## NDUFB10, NADH dehydrogenase [ubiquinone] 1 beta subcomplex subunit 10 in Sus scrofa

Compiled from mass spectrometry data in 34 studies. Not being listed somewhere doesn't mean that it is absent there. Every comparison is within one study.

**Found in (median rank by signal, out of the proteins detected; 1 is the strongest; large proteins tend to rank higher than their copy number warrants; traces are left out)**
right atrium; #160 of 5200 (1 study)
left atrium; #170 of 5200 (1 study)
heart; #140 of 2400 (1 study)
right ventricle; #200 of 5000 (1 study)
heart left ventricle; #160 of 2400 (2 studies, 120 to 190)
left ventricle; #330 of 5000 (1 study)
duodenum; #310 of 3500 (1 study)
longissimus dorsi muscle; #430 of 5100 (1 study)
cerebral cortex; #440 of 4600 (1 study)
proximal colon; #390 of 3500 (1 study)
caudate nucleus; #480 of 5100 (1 study)
liver; #550 of 5600 (1 study)
skeletal muscle; #330 of 1900 (2 studies, 300 to 350)
cecum; #460 of 3500 (1 study)
stomach fundus; #380 of 2400 (1 study)
pancreatic ductal organoids; #720 of 8300 (1 study)
heart; #300 of 1400 (1 study)
sperm; #320 of 1500 (2 studies, 300 to 350)
sperm; #350 of 1700 (1 study)
jejunum; #530 of 3500 (1 study)
anterior pituitary cells; #740 of 6400 (1 study)
vocal fold; #380 of 1600 (1 study)
distal colon; #560 of 3200 (1 study)
kidney; #710 of 3300 (1 study)
ileum; #730 of 3300 (1 study)
IPEC-J2 cells (Sus scrofa with Salmonella enterica); #620 of 2100 (1 study)
pancreas; #1100 of 6500 (2 studies, 990 to 1200)
skeletal muscle; #410 of 780 (1 study)
stomach pylorus; #810 of 3000 (1 study)
IPEC-J2 cells; #730 of 2000 (1 study)
lung; #1200 of 4200 (2 studies, 1200 to 1300)
glomerulus; #730 of 1400 (1 study)
peripheral blood mononuclear cells; #1100 of 2800 (1 study)
endometrium; #1500 of 5100 (1 study)
fermented sausage (Sus scrofa with Lactococcus lactis); #960 of 1900 (1 study)
granulosa cells; #1400 of 3700 (2 studies, 530 to 2300)
lung; #1200 of 2800 (2 studies, 580 to 1800)
airway leukocytes; #1300 of 2400 (1 study)
breast; #1300 of 2200 (1 study)
lung upper lobe; #1900 of 2900 (1 study)
lung lower lobe; #2000 of 3200 (1 study)

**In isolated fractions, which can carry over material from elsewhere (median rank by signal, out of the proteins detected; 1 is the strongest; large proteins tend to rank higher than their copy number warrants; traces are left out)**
gastric parietal cells, stimulation-associated vesicles; #380 of 2400 (1 study)
gastric parietal cells, tubulovesicles; #460 of 2400 (1 study)

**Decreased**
Duchenne muscular dystrophy model (DMD exon 52 deletion) vs wild type [skeletal muscle (tibialis cranialis) of 3.5-month-old pigs]: 2× (n=3)